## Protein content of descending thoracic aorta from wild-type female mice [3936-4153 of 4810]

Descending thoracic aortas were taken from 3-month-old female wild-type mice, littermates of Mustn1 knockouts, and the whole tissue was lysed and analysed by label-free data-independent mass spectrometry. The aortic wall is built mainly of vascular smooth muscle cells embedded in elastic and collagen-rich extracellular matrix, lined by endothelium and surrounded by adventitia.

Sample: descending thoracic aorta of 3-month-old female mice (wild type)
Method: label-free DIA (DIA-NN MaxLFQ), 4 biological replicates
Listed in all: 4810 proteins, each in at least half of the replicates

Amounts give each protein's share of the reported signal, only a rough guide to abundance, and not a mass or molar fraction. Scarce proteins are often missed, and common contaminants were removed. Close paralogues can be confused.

| symbol | accession | protein name | abundance (ppm) |
| --- | --- | --- | --- |
| Eml3 | Q8VC03 | Echinoderm microtubule-associated protein-like 3 | 12 |
| Skic2 | Q6NZR5 | Superkiller complex protein 2 | 12 |
| Lpcat3 | Q91V01 | Lysophospholipid acyltransferase 5 | 12 |
| Stx17 | Q9D0I4 | Syntaxin-17 | 12 |
| Txlna | Q6PAM1 | Alpha-taxilin | 12 |
| Cc2d1b | Q8BRN9 | Coiled-coil and C2 domain-containing protein 1B | 12 |
| Ak4 | Q9WUR9 | Adenylate kinase 4, mitochondrial | 12 |
| Lrch1 | P62046 | Leucine-rich repeat and calponin homology domain-containing protein 1 | 12 |
| Pip4p2 | Q9CZX7 | Type 2 phosphatidylinositol 4,5-bisphosphate 4-phosphatase | 12 |
| Cc2d1a | Q8K1A6 | Coiled-coil and C2 domain-containing protein 1A | 12 |
| Slc4a4 | O88343 | Electrogenic sodium bicarbonate cotransporter 1 | 12 |
| Slc20a2 | Q80UP8 | Sodium-dependent phosphate transporter 2 | 12 |
| Arfgef2 | A2A5R2 | Brefeldin A-inhibited guanine nucleotide-exchange protein 2 | 12 |
| Deptor | Q570Y9 | DEP domain-containing mTOR-interacting protein | 12 |
| Nox4 | Q9JHI8 | NADPH oxidase 4 | 12 |
| Senp3 | Q9EP97 | Sentrin-specific protease 3 | 12 |
| Ift25 | Q9D6H2 | Intraflagellar transport protein 25 homolog | 12 |
| Cert1 | Q9EQG9 | Ceramide transfer protein | 12 |
| Rabggta | Q9JHK4 | Geranylgeranyl transferase type-2 subunit alpha | 12 |
| Gfm2 | Q8R2Q4 | Ribosome-releasing factor 2, mitochondrial | 12 |
| Stk26 | Q99JT2 | Serine/threonine-protein kinase 26 | 12 |
| Hsdl1 | Q8BTX9 | Inactive hydroxysteroid dehydrogenase-like protein 1 | 12 |
| Reps1 | O54916 | RalBP1-associated Eps domain-containing protein 1 | 12 |
| Map2k3 | O09110 | Dual specificity mitogen-activated protein kinase kinase 3 | 12 |
| Cbl | P22682 | E3 ubiquitin-protein ligase CBL | 12 |
| Pmm1 | O35621 | Phosphomannomutase 1 | 12 |
| Mars2 | Q499X9 | Methionine--tRNA ligase, mitochondrial | 12 |
| Plekha5 | E9Q6H8 | Protein Plekha5 | 12 |
| Htt | P42859 | Huntingtin | 12 |
| Armc8 | Q9DBR3 | Armadillo repeat-containing protein 8 | 12 |
| Pgm2l1 | Q8CAA7 | Glucose 1,6-bisphosphate synthase | 12 |
| Clip2 | Q9Z0H8 | CAP-Gly domain-containing linker protein 2 | 12 |
| Poldip3 | Q8BG81 | Polymerase delta-interacting protein 3 | 12 |
| Eif4ebp2 | P70445 | Eukaryotic translation initiation factor 4E-binding protein 2 | 12 |
| Mrpl1 | Q99N96 | Large ribosomal subunit protein uL1m | 12 |
| Mgat2 | Q921V5 | Alpha-1,6-mannosyl-glycoprotein 2-beta-N-acetylglucosaminyltransferase | 12 |
| Myo5a | Q99104 | Unconventional myosin-Va | 12 |
| Cracr2b | Q80ZJ8 | EF-hand calcium-binding domain-containing protein 4A | 12 |
| Agpat4 | Q8K4X7 | 1-acyl-sn-glycerol-3-phosphate acyltransferase delta | 12 |
| Prnp | P04925 | Major prion protein | 12 |
| Lpl | P11152 | Lipoprotein lipase | 12 |
| Mtmr3 | Q8K296 | Phosphatidylinositol-3,5-bisphosphate 3-phosphatase MTMR3 | 12 |
| Fam98c | E9PYD1 | Protein Fam98c | 12 |
| Wdr91 | Q7TMQ7 | WD repeat-containing protein 91 | 12 |
| Oard1 | Q8R5F3 | ADP-ribose glycohydrolase OARD1 | 12 |
| Gatc | Q8CBY0 | Glutamyl-tRNA(Gln) amidotransferase subunit C, mitochondrial | 12 |
| Il16 | O54824 | Pro-interleukin-16 | 12 |
| Tmem231 | Q3U284 | Transmembrane protein 231 | 12 |
| Sdc2 | P43407 | Syndecan-2 | 12 |
| Gtf3c3 | Q3TMP1 | General transcription factor IIIC, polypeptide 3 | 11 |
| Cnot10 | Q8BH15 | CCR4-NOT transcription complex subunit 10 | 11 |
| Cend1 | Q9JKC6 | Cell cycle exit and neuronal differentiation protein 1 | 11 |
| Anapc1 | P53995 | Anaphase-promoting complex subunit 1 | 11 |
| Ndel1 | Q9ERR1 | Nuclear distribution protein nudE-like 1 | 11 |
| Gpr107 | Q8BUV8 | Protein GPR107 | 11 |
| Htatip2 | Q9Z2G9 | Protein HTATIP2 | 11 |
| Polr2e | Q80UW8 | DNA-directed RNA polymerases I, II, and III subunit RPABC1 | 11 |
| Grb10 | Q60760 | Growth factor receptor-bound protein 10 | 11 |
| Slc12a9 | Q99MR3 | Solute carrier family 12 member 9 | 11 |
| Nipsnap3b | Q9CQE1 | Protein NipSnap homolog 3B | 11 |
| Pgam5 | Q8BX10 | Serine/threonine-protein phosphatase PGAM5, mitochondrial | 11 |
| Atp6v1d | P57746 | V-type proton ATPase subunit D | 11 |
| Mras | O08989 | Ras-related protein M-Ras | 11 |
| Abcg2 | Q7TMS5 | Broad substrate specificity ATP-binding cassette transporter ABCG2 | 11 |
| Oxld1 | Q9CR10 | Oxidoreductase-like domain-containing protein 1 | 11 |
| Dennd4c | A6H8H2 | DENN domain-containing protein 4C | 11 |
| Ndufaf4 | Q9D1H6 | NADH dehydrogenase [ubiquinone] 1 alpha subcomplex assembly factor 4 | 11 |
| Eogt | Q8BYW9 | EGF domain-specific O-linked N-acetylglucosamine transferase | 11 |
| Ripor1 | Q68FE6 | Rho family-interacting cell polarization regulator 1 | 11 |
| Tatdn1 | Q6P8M1 | Deoxyribonuclease TATDN1 | 11 |
| Egln1 | Q91YE3 | Egl nine homolog 1 | 11 |
| Tgfbr3 | O88393 | Transforming growth factor beta receptor type 3 | 11 |
| Marcksl1 | P28667 | MARCKS-related protein | 11 |
| Slc38a10 | Q5I012 | Solute carrier family 38 member 10 | 11 |
| Mef2d | Q63943 | Myocyte-specific enhancer factor 2D | 11 |
| Csf1r | P09581 | Macrophage colony-stimulating factor 1 receptor | 11 |
| Degs1 | O09005 | Sphingolipid delta(4)-desaturase DES1 | 11 |
| Lactb | Q9EP89 | Serine beta-lactamase-like protein LACTB, mitochondrial | 11 |
| Naa10 | Q9QY36 | N-alpha-acetyltransferase 10 | 11 |
| Cdk6 | Q64261 | Cyclin-dependent kinase 6 | 11 |
| Ufsp2 | Q99K23 | Ufm1-specific protease 2 | 11 |
| Synrg | Q5SV85 | Synergin gamma | 11 |
| Rnf40 | Q3U319 | E3 ubiquitin-protein ligase BRE1B | 11 |
| Nt5c3a | Q9D020 | Cytosolic 5'-nucleotidase 3A | 11 |
| Ndrg3 | Q9QYF9 | Protein NDRG3 | 11 |
| Zfand6 | Q9DCH6 | AN1-type zinc finger protein 6 | 11 |
| Gtf2f1 | Q3THK3 | General transcription factor IIF subunit 1 | 11 |
| Serpinb8 | O08800 | Serpin B8 | 11 |
| Fmnl3 | Q6ZPF4 | Formin-like protein 3 | 11 |
| Cyp2e1 | Q05421 | Cytochrome P450 2E1 | 11 |
| Lsm1 | Q8VC85 | U6 snRNA-associated Sm-like protein LSm1 | 11 |
| Dcxr | Q91X52 | L-xylulose reductase | 11 |
| Cwc15 | Q9JHS9 | Spliceosome-associated protein CWC15 homolog | 11 |
| Thoc5 | Q8BKT7 | THO complex subunit 5 homolog | 11 |
| Ube2g2 | P60605 | Ubiquitin-conjugating enzyme E2 G2 | 11 |
| Ubap2 | Q91VX2 | Ubiquitin-associated protein 2 | 11 |
| Mrpl3 | Q99N95 | Large ribosomal subunit protein uL3m | 11 |
| Ppcdc | Q8BZB2 | Phosphopantothenoylcysteine decarboxylase | 11 |
| Cnot7 | Q60809 | CCR4-NOT transcription complex subunit 7 | 11 |
| Elmo2 | Q8BHL5 | Engulfment and cell motility protein 2 | 11 |
| Tbc1d13 | Q8R3D1 | TBC1 domain family member 13 | 11 |
| Map4k5 | Q8BPM2 | Mitogen-activated protein kinase kinase kinase kinase 5 | 11 |
| Wipi1 | Q8R3E3 | WD repeat domain phosphoinositide-interacting protein 1 | 11 |
| Cetn3 | O35648 | Centrin-3 | 11 |
| Ifit2 | Q64112 | Interferon-induced protein with tetratricopeptide repeats 2 | 11 |
| Rhbdf1 | Q6PIX5 | Inactive rhomboid protein 1 | 11 |
| Plat | P11214 | Tissue-type plasminogen activator | 11 |
| Cep135 | Q6P5D4 | Centrosomal protein of 135 kDa | 11 |
| Cpb2 | Q9JHH6 | Carboxypeptidase B2 | 11 |
| Pkia | P63248 | cAMP-dependent protein kinase inhibitor alpha | 11 |
| Ppp3cb | P48453 | Serine/threonine-protein phosphatase 2B catalytic subunit beta isoform | 11 |
| Aif1 | O70200 | Allograft inflammatory factor 1 | 11 |
| Fhod1 | Q6P9Q4 | FH1/FH2 domain-containing protein 1 | 11 |
| Wdr48 | Q8BH57 | WD repeat-containing protein 48 | 11 |
| Ogfod3 | Q9D136 | 2-oxoglutarate and iron-dependent oxygenase domain-containing protein 3 | 11 |
| Wdr47 | Q8CGF6 | WD repeat-containing protein 47 | 11 |
| Mmp3 | P28862 | Stromelysin-1 | 11 |
| Parn | Q8VDG3 | Poly(A)-specific ribonuclease PARN | 11 |
| Matn2 | O08746 | Matrilin-2 | 11 |
| Wrnip1 | Q91XU0 | ATPase WRNIP1 | 11 |
| Papss1 | Q60967 | Bifunctional 3'-phosphoadenosine 5'-phosphosulfate synthase 1 | 11 |
| Trim32 | Q8CH72 | E3 ubiquitin-protein ligase TRIM32 | 11 |
| Arhgef18 | Q6P9R4 | Rho guanine nucleotide exchange factor 18 | 11 |
| H1fx | Q80ZM5 | H1 histone family, member X | 11 |
| Mrpl13 | Q9D1P0 | Large ribosomal subunit protein uL13m | 11 |
| Ighv1-31 | A0A075B5V1 | Isoform of A0A0A6YWK5, Protein Ighv1-31 | 11 |
| Ints3 | Q7TPD0 | Integrator complex subunit 3 | 11 |
| Pex39 | Q9D727 | Peroxisomal biogenesis factor 39 | 11 |
| Cdk9 | Q99J95 | Cyclin-dependent kinase 9 | 11 |
| Txn2 | P97493 | Thioredoxin, mitochondrial | 11 |
| Ubqln4 | Q99NB8 | Ubiquilin-4 | 11 |
| Pik3r1 | P26450 | Phosphatidylinositol 3-kinase regulatory subunit alpha | 11 |
| Naa25 | Q8BWZ3 | N-alpha-acetyltransferase 25, NatB auxiliary subunit | 11 |
| Prkab2 | Q6PAM0 | 5'-AMP-activated protein kinase subunit beta-2 | 11 |
| Vrk3 | Q8K3G5 | Serine/threonine-protein kinase VRK3 | 11 |
| Capn5 | O08688 | Calpain-5 | 10 |
| Akap9 | Q70FJ1 | A-kinase anchor protein 9 | 10 |
| RtcA | Q9D7H3 | RNA 3'-terminal phosphate cyclase | 10 |
| Trio | Q0KL02 | Triple functional domain protein | 10 |
| Mmp2 | P33434 | 72 kDa type IV collagenase | 10 |
| Ppp4r1 | Q8K2V1 | Serine/threonine-protein phosphatase 4 regulatory subunit 1 | 10 |
| Surf6 | P70279 | Surfeit locus protein 6 | 10 |
| Comp | Q9R0G6 | Cartilage oligomeric matrix protein | 10 |
| Eloa | Q8CB77 | Elongin-A | 10 |
| Nol3 | Q9D1X0 | Nucleolar protein 3 | 10 |
| Rai14 | Q9EP71 | Ankycorbin | 10 |
| Pi4k2a | Q2TBE6 | Phosphatidylinositol 4-kinase type 2-alpha | 10 |
| Arhgef11 | Q68FM7 | Isoform of Q68FM7, Protein Arhgef11 | 10 |
| Gpc1 | Q9QZF2 | Glypican-1 | 10 |
| Supt6h | Q62383 | Transcription elongation factor SPT6 | 10 |
| Maged2 | Q9ER67 | Maged2 protein | 10 |
| Ralgapb | Q8BQZ4 | Ral GTPase-activating protein subunit beta | 10 |
| Rwdd1 | Q9CQK7 | RWD domain-containing protein 1 | 10 |
| Gpt | Q8QZR5 | Alanine aminotransferase 1 | 10 |
| Vps51 | Q3UVL4 | Vacuolar protein sorting-associated protein 51 homolog | 10 |
| Plekhg3 | Q4VAC9 | Pleckstrin homology domain-containing family G member 3 | 10 |
| Lrba | Q9ESE1 | Lipopolysaccharide-responsive and beige-like anchor protein | 10 |
| Usp25 | P57080 | Ubiquitin carboxyl-terminal hydrolase 25 | 10 |
| Afap1l2 | Q5DTU0 | Actin filament-associated protein 1-like 2 | 10 |
| Dnajc25 | A2ALW5 | DnaJ homolog subfamily C member 25 | 10 |
| Prrx1 | P63013 | Paired mesoderm homeobox protein 1 | 10 |
| Igf2bp2 | Q5SF07 | Insulin-like growth factor 2 mRNA-binding protein 2 | 10 |
| Glt8d2 | Q640P4 | Glycosyltransferase 8 domain-containing protein 2 | 10 |
| Uqcc4 | Q6RUT7 | Ubiquinol-cytochrome c reductase complex assembly factor 4 | 10 |
| Taok3 | Q8BYC6 | Serine/threonine-protein kinase TAO3 | 10 |
| Keap1 | Q9Z2X8 | Kelch-like ECH-associated protein 1 | 10 |
| Urm1 | Q9D2P4 | Ubiquitin-related modifier 1 | 10 |
| Pcbp3 | P57722 | Poly(rC)-binding protein 3 | 10 |
| Mrps2 | Q924T2 | Small ribosomal subunit protein uS2m | 10 |
| Eml4 | Q3UMY5 | Echinoderm microtubule-associated protein-like 4 | 10 |
| Ube3c | Q80U95 | Ubiquitin-protein ligase E3C | 10 |
| Gp1ba | O35930 | Platelet glycoprotein Ib alpha chain | 10 |
| Slc41a3 | Q921R8 | Solute carrier family 41 member 3 | 10 |
| Pdpk1 | Q9Z2A0 | 3-phosphoinositide-dependent protein kinase 1 | 10 |
| Use1 | Q9CQ56 | Vesicle transport protein USE1 | 10 |
| Ecm2 | Q5FW85 | Extracellular matrix protein 2 | 10 |
| Tmcc1 | Q69ZZ6 | Transmembrane and coiled-coil domains protein 1 | 10 |
| Slc4a2 | P13808 | Anion exchange protein 2 | 10 |
| Rapgef6 | Q5NCJ0 | Isoform of Q5NCJ1, Protein Rapgef6 | 10 |
| Zc3h11a | Q6NZF1 | Zinc finger CCCH domain-containing protein 11A | 10 |
| Tcaf2 | Q921K8 | TRPM8 channel-associated factor 2 | 10 |
| Odr4 | Q4PJX1 | Protein odr-4 homolog | 10 |
| Chid1 | Q922Q9 | Chitinase domain-containing protein 1 | 10 |
| Amfr | Q9R049 | E3 ubiquitin-protein ligase AMFR | 10 |
| She | Q8BSD5 | SH2 domain-containing adapter protein E | 10 |
| Hddc2 | Q3SXD3 | 5'-deoxynucleotidase HDDC2 | 10 |
| Mad1l1 | Q9WTX8 | Mitotic spindle assembly checkpoint protein MAD1 | 10 |
| Tuba1a | P68369 | Tubulin alpha-1A chain | 10 |
| Spg7 | Q3ULF4 | Mitochondrial inner membrane m-AAA protease component paraplegin | 10 |
| Cog4 | Q8R1U1 | Conserved oligomeric Golgi complex subunit 4 | 10 |
| Serpine1 | P22777 | Plasminogen activator inhibitor 1 | 10 |
| Tnpo2 | Q99LG2 | Transportin-2 | 10 |
| Ppil3 | Q9D6L8 | Peptidyl-prolyl cis-trans isomerase-like 3 | 10 |
| Dnmt1 | P13864 | DNA (cytosine-5)-methyltransferase 1 | 10 |
| Armc6 | Q8BNU0 | Armadillo repeat-containing protein 6 | 10 |
| Smarcc1 | P97496 | SWI/SNF complex subunit SMARCC1 | 10 |
| Ppp4r2 | Q0VGB7 | Serine/threonine-protein phosphatase 4 regulatory subunit 2 | 10 |
| Lyar | Q08288 | Cell growth-regulating nucleolar protein | 9.9 |
| Exosc4 | Q921I9 | Exosome complex component RRP41 | 9.9 |
| Irak4 | Q8R4K2 | Interleukin-1 receptor-associated kinase 4 | 9.9 |
| Trappc5 | Q9CQA1 | Trafficking protein particle complex subunit 5 | 9.9 |
| Grsf1 | Q8C5Q4 | G-rich sequence factor 1 | 9.9 |
| Slc1a4 | O35874 | Neutral amino acid transporter A | 9.9 |
| Nhp2 | Q9CRB2 | H/ACA ribonucleoprotein complex subunit 2 | 9.8 |
| Dock6 | Q8VDR9 | Dedicator of cytokinesis protein 6 | 9.8 |
| Mindy2 | Q6PDI6 | Ubiquitin carboxyl-terminal hydrolase MINDY-2 | 9.8 |
| Yars2 | Q8BYL4 | Tyrosine--tRNA ligase, mitochondrial | 9.8 |
| Ehhadh | Q9DBM2 | Peroxisomal bifunctional enzyme | 9.8 |
| Vamp7 | P70280 | Vesicle-associated membrane protein 7 | 9.8 |
| Smad5 | P97454 | Mothers against decapentaplegic homolog 5 | 9.8 |
| Ranbp10 | Q6VN19 | Ran-binding protein 10 | 9.7 |
| Maea | Q4VC33 | E3 ubiquitin-protein transferase MAEA | 9.7 |
| Acox3 | Q9EPL9 | Peroxisomal acyl-coenzyme A oxidase 3 | 9.7 |
| Lgals8 | Q9JL15 | Galectin-8 | 9.7 |
| L1cam | P11627 | Neural cell adhesion molecule L1 | 9.7 |
| Sbf1 | Q6ZPE2 | Myotubularin-related protein 5 | 9.7 |
| Ror1 | Q9Z139 | Inactive tyrosine-protein kinase transmembrane receptor ROR1 | 9.7 |
| Exosc3 | Q7TQK4 | Exosome complex component RRP40 | 9.7 |